Arabidopsis thaliana At5g18800 NADH dehydrogenase [ubiquinone] 1 alpha subcomplex subunit 8-B [Q8LGE7]

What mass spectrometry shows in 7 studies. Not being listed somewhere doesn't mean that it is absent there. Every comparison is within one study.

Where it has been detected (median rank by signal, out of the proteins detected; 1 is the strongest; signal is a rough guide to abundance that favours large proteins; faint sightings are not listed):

- dry seed	rank 1300 of 2800 (1 study)
- shoot	rank 2000 of 3700 (1 study)
- root	rank 2500 of 4800 (1 study)
- whole plant	rank 3600 of 7700 (2 studies, 2000 to 5100)

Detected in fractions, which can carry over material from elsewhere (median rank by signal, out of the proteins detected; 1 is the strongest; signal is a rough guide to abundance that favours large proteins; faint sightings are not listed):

- chloroplasts	rank 460 of 3700 (1 study)
- root, plasma membrane	rank 1200 of 4800 (1 study)

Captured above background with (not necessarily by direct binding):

- MTF BirA mitochondrial pull-down vs wild-type control pull-down [streptavidin pull-downs of mitochondria from Arabidopsis thaliana root cell cultures]: 2.5-fold (n=3)